**CG6712 (Probable ribosome production factor 1) in Drosophila melanogaster**

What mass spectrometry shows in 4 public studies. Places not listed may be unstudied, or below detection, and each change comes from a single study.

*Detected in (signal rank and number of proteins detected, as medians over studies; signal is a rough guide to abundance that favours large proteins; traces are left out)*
- larva	no. 2900 of 5000 (1 study)
- prepupa	no. 3600 of 6900 (1 study)

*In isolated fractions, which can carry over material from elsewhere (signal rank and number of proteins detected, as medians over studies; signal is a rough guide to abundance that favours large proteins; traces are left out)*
- L2-4 cells, final pellet	no. 530 of 3300 (1 study)
- Kc167 cells, nucleus	no. 850 of 3600 (1 study)

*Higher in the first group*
- P. entomophila infection (16 h) vs uninfected, in dissected guts of adult female Drosophila melanogaster: 1.9× (n=5)